Endocannabinoids and N-acylethanolamines in venous plasma of newborn lambs

Newborn lambs from the low-altitude control arm of a chronic gestational hypoxia study provided venous plasma. A targeted panel measured monoacylglycerols such as 2-arachidonoylglycerol, N-acylethanolamines such as anandamide, and N-acylglycines, lipid mediators derived from dietary and membrane fatty acids.

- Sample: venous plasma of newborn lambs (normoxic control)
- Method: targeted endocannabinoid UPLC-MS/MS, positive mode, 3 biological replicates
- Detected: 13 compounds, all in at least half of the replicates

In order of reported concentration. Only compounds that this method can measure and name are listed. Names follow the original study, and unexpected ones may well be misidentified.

- MG 18:1
- MG 18:2
- NAE 18:0
- MG 20:4
- NAE 18:1
- NAGly 18:1
- NAE 18:2
- NAE 22:6
- NAE 22:4
- NAE 18:3
- NAGly 20:4
- NAE 20:4
- NAE 20:3

Monoacylglycerols dominate, with the oleoyl species (MG 18:1) far ahead of the linoleoyl one and of all N-acylethanolamines. Milk fat digestion releases monoacylglycerols, which may explain their prominence in suckling lambs, though these lipids can also form after blood collection.